**Leucine-rich repeat protein (PF3D7_1032800) in Plasmodium falciparum [C6S3E1]**

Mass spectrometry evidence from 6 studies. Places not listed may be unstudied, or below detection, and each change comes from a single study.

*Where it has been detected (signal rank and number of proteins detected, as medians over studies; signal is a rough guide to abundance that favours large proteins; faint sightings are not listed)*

- stage V gametocytes | no. 370 of 2300 (1 study)
- cultured cells | no. 940 of 3800 (2 studies, 600 to 1300)
- cultured cells (Plasmodium falciparum with Homo sapiens) | no. 830 of 2500 (1 study)
- asexual blood stage (Plasmodium falciparum with Homo sapiens) | no. 1700 of 5900 (1 study)
- gametocytes | no. 2500 of 4300 (1 study)

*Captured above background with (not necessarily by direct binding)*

- streptavidin pull-downs from schizont-stage Plasmodium falciparum NF54 parasites cultured in human erythrocytes | PfSAMS-GFP-BirA pull-down vs wild-type NF54 control pull-down | quantified only in PfSAMS BioID (n=3)